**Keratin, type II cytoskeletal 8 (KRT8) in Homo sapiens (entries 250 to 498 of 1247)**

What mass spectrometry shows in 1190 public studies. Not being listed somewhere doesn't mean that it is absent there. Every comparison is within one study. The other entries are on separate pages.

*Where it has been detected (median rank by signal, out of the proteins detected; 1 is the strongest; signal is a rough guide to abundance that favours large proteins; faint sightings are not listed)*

* pancreatic ductal adenocarcinoma cells | no. 25 of 1400 (1 study)
* LM3 cells | no. 48 of 5300 (1 study)
* liver | no. 46 of 4700 (20 studies, middle half 14 to 60)
* SCC-25 cells | no. 39 of 3300 (1 study)
* CHP-212 cells | no. 30 of 1900 (1 study)
* MDA-MB-231-LM2 cells | no. 52 of 5600 (1 study)
* PANC-1 and stellate cell co-culture | no. 33 of 2200 (1 study)
* Patu-T cells | no. 37 of 2800 (1 study)
* PC-3 cells | no. 51 of 5200 (11 studies, middle half 34 to 85)
* stem cell-derived cerebral organoids | no. 53 of 5600 (1 study)
* SNU-387 cells | no. 56 of 6300 (2 studies, 48 to 65)
* kidney cortex | no. 48 of 4600 (2 studies, 48 to 49)
* hepatic stellate cells | no. 57 of 6400 (1 study)
* lung | no. 40 of 3100 (11 studies, middle half 22 to 72)
* kidney | no. 38 of 2700 (10 studies, middle half 13 to 51)
* HK-2 cells (Homo sapiens with Severe acute respiratory syndrome coronavirus 2) | no. 49 of 4300 (1 study)
* OVCAR-8 cells | no. 48 of 4100 (2 studies, 42 to 54)
* HMC3 cells | no. 68 of 8200 (1 study)
* MDA-MB-231 cells | no. 48 of 4000 (33 studies, middle half 34 to 71)
* pancreatic stroma | no. 56 of 5300 (1 study)
* NCI-H838 cells | no. 43 of 3100 (1 study)
* decidua | no. 34 of 1900 (1 study)
* HCCLM3 cells | no. 60 of 5800 (1 study)
* HCC38 cells | no. 25 of 960 (1 study)
* prostate | no. 41 of 2500 (5 studies, 7 to 55)
* UMRC-2 cells | no. 40 of 2400 (1 study)
* WaGa cells (Homo sapiens with Merkel cell polyomavirus) | no. 53 of 4200 (1 study)
* lung alveoli | no. 34 of 1700 (1 study)
* nasal secretions | no. 31 of 1400 (1 study)
* tubulointerstitium | no. 30 of 1300 (1 study)
* pluripotent stem cells | no. 63 of 5600 (1 study)
* LNCaP cells | no. 53 of 4000 (7 studies, 8 to 240)
* triple-negative breast cancer cells | no. 41 of 2300 (1 study)
* HBEC3-KT cells | no. 59 of 4600 (1 study)
* ovary | no. 54 of 3600 (2 studies, 21 to 86)
* embryonic stem cells | no. 75 of 7100 (6 studies, 9 to 330)
* pleura | no. 67 of 5500 (1 study)
* ChiPS4 cells | no. 56 of 3900 (1 study)
* SK-OV-3 cells | no. 60 of 4400 (4 studies, 29 to 300)
* skin tumor | no. 54 of 3500 (2 studies, 16 to 92)
* pancreatic cancer cell lines | no. 54 of 3500 (1 study)
* bronchial epithelial cells | no. 56 of 3600 (2 studies, 52 to 61)
* NCI-H660 cells | no. 92 of 9500 (1 study)
* C-28/I2 cells | no. 60 of 3800 (1 study)
* blastocyst | no. 74 of 5800 (1 study)
* induced pluripotent stem cells | no. 80 of 6700 (19 studies, middle half 52 to 140)
* iPSC-derived retinal pigment epithelium | no. 86 of 7600 (1 study)
* bladder cancer cell lines | no. 69 of 4900 (1 study)
* jejunum | no. 13 of 160 (1 study)
* alveoli | no. 38 of 1400 (1 study)
* BEAS-2B cells | no. 51 of 2500 (3 studies, 24 to 95)
* prostate cancer cells | no. 70 of 4500 (4 studies, 1 to 1300)
* A431 cells | no. 82 of 6200 (4 studies, 1 to 2000)
* OKF6/TERT1 cells | no. 68 of 4100 (1 study)
* low-grade serous ovarian cancer cells | no. 62 of 3400 (1 study)
* cardiac organoids | no. 78 of 5200 (2 studies, 18 to 140)
* OVSAHO cells | no. 76 of 5000 (1 study)
* retinal pigment epithelium | no. 91 of 7100 (1 study)
* N/TERT keratinocytes | no. 74 of 4700 (1 study)
* CuFi-5 cells | no. 66 of 3700 (1 study)
* soleus muscle | no. 84 of 5800 (1 study)
* seminal vesicle | no. 48 of 1800 (1 study)
* SNU-475 cells | no. 36 of 1000 (1 study)
* MDA-MB-415 cells | no. 73 of 4000 (1 study)
* breast | no. 55 of 2300 (6 studies, 24 to 150)
* SUM159PT cells | no. 93 of 5600 (6 studies, 23 to 260)
* iPS cells | no. 78 of 3800 (4 studies, 52 to 100)
* kidney organoids | no. 76 of 3500 (1 study)
* urinary bladder | no. 72 of 3100 (2 studies, 5 to 140)
* HEK293A cells | no. 87 of 4400 (1 study)
* upper respiratory tract swabs (Homo sapiens with Severe acute respiratory syndrome coronavirus 2) | no. 46 of 1200 (1 study)
* keratinocytes | no. 86 of 4200 (3 studies, 7 to 180)
* mesenchymal stem cells | no. 74 of 3000 (2 studies, 27 to 120)
* MCF10A cells | no. 91 of 4500 (10 studies, middle half 68 to 140)
* appendix | no. 62 of 2000 (1 study)
* JJN-3 cells | no. 130 of 8400 (1 study)
* QBI-293 cells | no. 120 of 7000 (1 study)
* VM-Cub-1 cells | no. 71 of 2400 (1 study)
* ileal organoid cells | no. 7 of 22 (1 study)
* lymph node | no. 67 of 2000 (1 study)
* breast lobules | no. 46 of 900 (1 study)
* LM2 cells | no. 130 of 7400 (1 study)
* K562 cells | no. 130 of 6100 (19 studies, middle half 92 to 160)
* QH cells | no. 96 of 3500 (1 study)
* PeTa cells | no. 98 of 3700 (1 study)
* HPNE cells | no. 84 of 2600 (2 studies, 65 to 100)
* limbal epithelial stem cells | no. 100 of 4100 (1 study)
* sweat | no. 52 of 920 (2 studies, 50 to 55)
* NCI-H292 cells | no. 78 of 2000 (1 study)
* MKL-1 cells (Homo sapiens with Merkel cell polyomavirus) | no. 110 of 3900 (1 study)
* kidney stone | no. 36 of 400 (1 study)
* HCT-15 cells | no. 140 of 5900 (2 studies, 23 to 250)
* RPE1 cells | no. 98 of 3000 (6 studies, 24 to 200)
* U2OS cells | no. 130 of 5000 (15 studies, middle half 42 to 250)
* endometrium | no. 120 of 4000 (1 study)
* bile | no. 84 of 2000 (2 studies, 45 to 120)
* iPSC-derived midbrain progenitor cells | no. 150 of 6700 (1 study)
* medulla oblongata | no. 100 of 2900 (1 study)
* myotubes | no. 130 of 4800 (1 study)
* HBLAK cells | no. 95 of 2400 (1 study)
* PC-3 and PC-3M cells | no. 100 of 2600 (1 study)
* LX-2 cells | no. 170 of 7300 (2 studies, 150 to 190)
* epidermal keratinocytes | no. 110 of 2900 (3 studies, 13 to 170)
* H460 cells | no. 140 of 4800 (2 studies, 14 to 270)
* liver sinusoidal endothelial cells | no. 170 of 6800 (1 study)
* HEL cells | no. 150 of 5500 (1 study)
* teratoma | no. 120 of 3400 (1 study)
* nasopharyngeal swab (Homo sapiens with Severe acute respiratory syndrome coronavirus 2) | no. 21 of 100 (1 study)
* thyroid | no. 94 of 1900 (3 studies, 61 to 140)
* esophagus | no. 110 of 2800 (6 studies, 12 to 270)
* Flp-In T-REx 293 cells | no. 200 of 8300 (1 study)
* naive pluripotent stem cells | no. 140 of 4300 (1 study)
* mammary gland | no. 67 of 950 (1 study)
* intestine | no. 100 of 2200 (1 study)
* PEO1 cells | no. 180 of 6300 (1 study)
* fibroblastic foci | no. 100 of 2000 (2 studies, 100 to 110)
* nucleus pulposus | no. 68 of 830 (1 study)
* Expi293F cells | no. 140 of 3400 (1 study)
* esophageal epithelium | no. 120 of 2500 (1 study)
* liver endothelial cells | no. 220 of 8400 (1 study)
* K cells | no. 12 of 23 (1 study)
* HEK293 Flp-In cells | no. 230 of 8400 (1 study)
* Caki-2 cells | no. 77 of 910 (1 study)
* thoracic aorta | no. 210 of 6800 (1 study)
* iPSC-derived cardiomyocyte differentiation culture | no. 170 of 4400 (1 study)
* anus | no. 130 of 2600 (1 study)
* intracellular in epithelial cells (Pseudomonas aeruginosa with Homo sapiens) | no. 170 of 4200 (1 study)
* HEK293 cells | no. 210 of 5700 (42 studies, middle half 70 to 500)
* occipital cortex | no. 170 of 3800 (1 study)
* lung fibroblasts on scaffold | no. 57 of 390 (1 study)
* NP/inner annulus fibrosus | no. 91 of 990 (1 study)
* pancreatic tumor stroma | no. 130 of 1900 (1 study)
* DAOY cells | no. 250 of 7000 (1 study)
* LN-18 cells | no. 140 of 2300 (1 study)
* SW1710 cells | no. 160 of 2500 (1 study)
* SCaBER cells | no. 240 of 5400 (1 study)
* parietal cortex | no. 200 of 3700 (1 study)
* H1299 cells | no. 290 of 7500 (2 studies, 5 to 570)
* T-REx-293 cells | no. 280 of 7100 (2 studies, 260 to 310)
* visceral adipose tissue | no. 160 of 2300 (3 studies, 130 to 950)
* ocular surface | no. 140 of 1600 (1 study)
* LNCaP-abl cells | no. 160 of 1900 (1 study)
* oral squamous cell carcinoma | no. 240 of 4600 (1 study)
* tumor interstitial fluid | no. 180 of 2200 (1 study)
* granulosa cells | no. 220 of 3400 (3 studies, 140 to 230)
* cardiac microtissue | no. 220 of 3300 (1 study)
* HGEK-16 gingival keratinocytes (Homo sapiens with Aggregatibacter actinomycetemcomitans) | no. 230 of 3300 (1 study)
* cerebral organoids | no. 290 of 5400 (7 studies, 78 to 1600)
* HGEK-16 gingival keratinocytes | no. 230 of 3100 (1 study)
* MDA-MB-436 cells | no. 170 of 1600 (1 study)
* HT-1080 cells | no. 280 of 4600 (4 studies, 43 to 480)
* Ewing sarcoma xenograft tumors (Homo sapiens with Mus musculus) | no. 310 of 5600 (1 study)
* H9 embryonic stem cells | no. 280 of 4600 (1 study)
* temporal lobe | no. 260 of 3800 (1 study)
* HGEK-16 gingival keratinocytes (Homo sapiens with Aggregatibacter aphrophilus) | no. 250 of 3300 (1 study)
* hepatocyte-like cells | no. 260 of 3300 (1 study)
* vertebral bone | no. 86 of 360 (1 study)
* neural progenitor cells | no. 300 of 4400 (2 studies, 21 to 590)
* KCNR cells | no. 430 of 8700 (1 study)
* tear fluid and conjunctival cells | no. 160 of 1100 (1 study)
* H1792 cells | no. 260 of 2900 (1 study)
* hepatic progenitor cells | no. 280 of 3400 (1 study)
* 1321N1 cells | no. 500 of 11000 (1 study)
* uterine fluid | no. 240 of 2400 (1 study)
* feces | no. 120 of 610 (1 study)
* ovarian clear cell carcinoma cells | no. 390 of 6100 (1 study)
* colon submucosa/wall | no. 280 of 3000 (1 study)
* HGEK-16 gingival keratinocytes (Homo sapiens with Aggregatibacter aphrophilus with Aggregatibacter actinomycetemcomitans) | no. 300 of 3300 (1 study)
* NCI-H2030 cells | no. 400 of 5600 (2 studies, 370 to 430)
* tonsil | no. 320 of 3600 (2 studies, 160 to 490)
* iPSC-derived neural stem cells (Homo sapiens with Zika virus) | no. 210 of 1500 (1 study)
* iPSC-derived neural stem cells (Homo sapiens with Dengue virus) | no. 210 of 1500 (1 study)
* iPSC-derived neurons | no. 470 of 6800 (6 studies, 110 to 2200)
* dermis | no. 220 of 1500 (2 studies, 160 to 290)
* anterior lens capsule | no. 420 of 5500 (1 study)
* 786-O cells | no. 190 of 1100 (2 studies, 130 to 250)
* iPSC-derived neural stem cells | no. 230 of 1500 (1 study)
* oral squamous cell carcinoma tissue | no. 260 of 1700 (1 study)
* buccal epithelial cells | no. 130 of 440 (1 study)
* tear fluid | no. 270 of 1800 (7 studies, 90 to 680)
* cortical organoids | no. 370 of 3400 (3 studies, 240 to 920)
* bone marrow mesenchymal stem cells | no. 270 of 1700 (1 study)
* hair shaft | no. 140 of 440 (1 study)
* adrenal gland | no. 530 of 6300 (3 studies, 190 to 1200)
* umbilical artery | no. 150 of 500 (1 study)
* Caki-1 cells | no. 280 of 1700 (2 studies, 73 to 490)
* inner annulus fibrosus | no. 210 of 970 (1 study)
* bronchoalveolar lavage fluid | no. 290 of 1800 (5 studies, 160 to 790)
* head and neck squamous cell carcinoma tumor | no. 670 of 9200 (1 study)
* aortic smooth muscle cells | no. 520 of 5300 (1 study)
* right atrial appendage | no. 450 of 3900 (1 study)
* stool | no. 140 of 370 (1 study)
* cartilage chondrocytes | no. 400 of 3100 (1 study)
* amniotic fluid cells | no. 320 of 1800 (3 studies, 5 to 420)
* peritoneum | no. 140 of 320 (1 study)
* brainstem organoids | no. 430 of 3000 (1 study)
* mammary xenograft tumor (Homo sapiens with Mus musculus) | no. 720 of 8100 (1 study)
* Burkitt lymphoma tumor | no. 560 of 4900 (1 study)
* iPSC-derived macrophages | no. 590 of 5300 (3 studies, 210 to 660)
* coronary artery | no. 240 of 880 (1 study)
* acute myeloid leukemia cells | no. 540 of 4300 (1 study)
* SGBS preadipocytes | no. 420 of 2600 (1 study)
* articular chondrocytes | no. 700 of 7200 (1 study)
* NALM-6 cells | no. 750 of 8100 (1 study)
* brain microvascular endothelial cells | no. 680 of 6300 (2 studies, 13 to 1300)
* HEK293T cells (Homo sapiens with Human immunodeficiency virus 2) | no. 250 of 820 (1 study)
* iPSC-derived skeletal muscle cells | no. 300 of 1200 (1 study)
* foreskin fibroblasts | no. 690 of 6000 (2 studies, 340 to 1000)
* valve interstitial cells | no. 790 of 7600 (1 study)
* KGN cells | no. 580 of 4100 (3 studies, 4 to 940)
* skin | no. 550 of 3600 (8 studies, middle half 310 to 960)
* saliva | no. 300 of 1000 (3 studies, 38 to 420)
* mesangial cells | no. 790 of 6800 (1 study)
* OV231 cells | no. 810 of 7200 (1 study)
* IGROV1 cells | no. 700 of 5200 (1 study)
* iris | no. 540 of 2800 (1 study)
* Huh7 xenograft tumor (Homo sapiens with Mus musculus) | no. 700 of 4400 (1 study)
* femoral artery | no. 650 of 3600 (1 study)
* carotid atherosclerotic plaque | no. 630 of 3000 (2 studies, 370 to 890)
* epidermis of skin equivalent | no. 700 of 3700 (1 study)
* glomeruli | no. 480 of 1600 (3 studies, 28 to 550)
* OPM-2 cells | no. 1100 of 8100 (1 study)
* glomerulus | no. 490 of 1600 (4 studies, 150 to 810)
* iPSC-derived microglia | no. 680 of 3100 (3 studies, 340 to 1800)
* endothelial cells | no. 380 of 1000 (1 study)
* tumor-associated macrophages | no. 830 of 4700 (2 studies, 260 to 1400)
* interventricular septum | no. 910 of 5400 (1 study)
* carotid artery | no. 580 of 2200 (1 study)
* melanoma | no. 1100 of 7300 (3 studies, 100 to 1600)
* SK-MEL-28 cells | no. 1300 of 11000 (1 study)
* iPSC-derived neural cells | no. 1200 of 8300 (1 study)
* gingival crevicular fluid (Homo sapiens with microbial community) | no. 640 of 2500 (1 study)
* arterial media | no. 340 of 670 (1 study)
* Flp-In 293 cells | no. 1200 of 7700 (1 study)
* OV81.2 cells | no. 1100 of 7200 (1 study)
* germinal vesicle oocytes | no. 1000 of 6000 (1 study)
* mature scar | no. 510 of 1400 (1 study)
* MV4-11 cells | no. 1100 of 6600 (2 studies, 1100 to 1200)
* iPSC-derived astrocytes | no. 1100 of 6800 (3 studies, 680 to 3400)
* menstrual blood-derived mesenchymal stem cells | no. 500 of 1300 (1 study)
* neural stem cell spheroids | no. 730 of 2600 (1 study)
* gingiva | no. 570 of 1400 (1 study)
* left atrial appendage | no. 720 of 2200 (1 study)
* sputum | no. 660 of 1800 (3 studies, 94 to 970)
* urine | no. 720 of 2100 (6 studies, 270 to 1300)
* stool microbiome (microbial community with Homo sapiens) | no. 420 of 720 (1 study)
* HMy2.C1R cells | no. 1400 of 7700 (1 study)
* iPSC-derived midbrain dopaminergic neurons | no. 1300 of 6800 (2 studies, 240 to 2400)
* bronchoalveolar lavage fluid (Homo sapiens with Severe acute respiratory syndrome coronavirus 2) | no. 440 of 720 (1 study)